# Spta1, Spectrin alpha chain, erythrocytic 1 in Rattus norvegicus [D4A678]

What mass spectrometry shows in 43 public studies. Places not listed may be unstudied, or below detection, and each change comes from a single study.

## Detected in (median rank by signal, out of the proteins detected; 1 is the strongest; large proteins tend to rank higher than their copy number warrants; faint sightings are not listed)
• blood | #9 of 1400 (1 study)
• primitive heart tube | #190 of 7100 (1 study)
• neurointermediate lobe of pituitary | #280 of 7400 (2 studies, 280 to 290)
• right atrium | #250 of 5700 (1 study)
• heart primordium | #290 of 7200 (1 study)
• left atrium | #270 of 5600 (1 study)
• right ventricle | #400 of 5300 (1 study)
• left ventricle | #420 of 5400 (1 study)
• cochlea | #440 of 2000 (1 study)
• heart left ventricle | #570 of 3300 (5 studies, 160 to 1100)
• bone marrow mesenchymal stromal cells | #930 of 7300 (1 study)
• cerebrospinal fluid | #340 of 990 (1 study)
• heart | #750 of 4300 (8 studies, middle half 560 to 1400)
• biotube graft | #730 of 1600 (1 study)
• lung | #1600 of 7600 (2 studies, 310 to 2900)
• glomerulus | #1900 of 6200 (1 study)
• skeletal muscle | #1400 of 3400 (1 study)
• frontal cortex | #2200 of 6700 (1 study)
• prostate | #2000 of 3900 (1 study)
• spinal cord | #2800 of 7100 (1 study)
• liver | #2100 of 3900 (6 studies, 350 to 2600)
• kidney | #2800 of 6500 (2 studies, 1900 to 3700)
• brain | #2200 of 3900 (1 study)
• cerebral cortex | #2300 of 3900 (1 study)
• testis | #2900 of 5600 (1 study)
• medial prefrontal cortex | #2600 of 4500 (1 study)
• hippocampus | #2700 of 4400 (3 studies, 2100 to 3700)
• cerebellum molecular layer | #3000 of 5100 (1 study)
• cerebellar white matter | #3100 of 4900 (1 study)
• kidney tubules | #4100 of 5900 (1 study)

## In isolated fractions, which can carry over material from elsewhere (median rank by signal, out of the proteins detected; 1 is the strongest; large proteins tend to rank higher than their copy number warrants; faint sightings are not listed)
• kidney, mitochondria | #180 of 810 (1 study)
• liver, microsomes | #1100 of 5400 (1 study)
• frontal cortex, synaptosomes | #1400 of 6700 (1 study)

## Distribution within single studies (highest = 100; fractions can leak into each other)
• lung 100, skeletal muscle 40, kidney 12, testis 6

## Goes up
• 4 h after 13.5 min ischemia-reperfusion vs early time point, without preconditioning [left ventricular myocardium of adult male Sprague-Dawley rats]: 1.5x (n=8)
• 3 h after oleic acid vs before treatment [lung tissue of rats]: 1.9x (n=3)
• cryoapplication spinal cord injury site vs intact (15 h) [spinal cord of adult Sprague-Dawley rats]: 2.5x (n=2)

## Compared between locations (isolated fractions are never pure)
• defect callus with scaffold vs contralateral bone, non-diabetic rats, 21 days [femoral bone tissue of rats]: 1.6x lower (n=4)
• defect callus with scaffold vs contralateral bone, diabetic rats, 21 days [femoral bone tissue of rats]: 2.1x lower (n=4)
• tubules vs glomeruli, after ex vivo perifusion [Rattus norvegicus]: 8.4x lower (n=3)
• lung vs kidney [Rattus norvegicus]: 7.6x higher (n=4)
• leg muscle vs kidney [Rattus norvegicus]: 3.6x higher (n=4)
• testis vs kidney [Rattus norvegicus]: 1.9x lower (n=4)